**Mus musculus Cadherin-related family member 1 (Cdhr1)**

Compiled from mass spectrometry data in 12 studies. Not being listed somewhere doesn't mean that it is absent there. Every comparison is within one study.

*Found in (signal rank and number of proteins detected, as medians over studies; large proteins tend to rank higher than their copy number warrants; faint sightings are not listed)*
MIN6 cells; rank 2300 of 8300 (1 study)
retina; rank 2000 of 4500 (7 studies, 830 to 2900)
neural retina; rank 3000 of 6200 (2 studies, 2700 to 3300)

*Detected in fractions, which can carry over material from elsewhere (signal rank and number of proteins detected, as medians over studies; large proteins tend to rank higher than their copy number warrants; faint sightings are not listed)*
retina, membranes; rank 990 of 4200 (1 study)

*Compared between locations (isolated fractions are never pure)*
Mus musculus | outer nuclear layer vs photoreceptor segments, in control mice | 21x lower (n=6)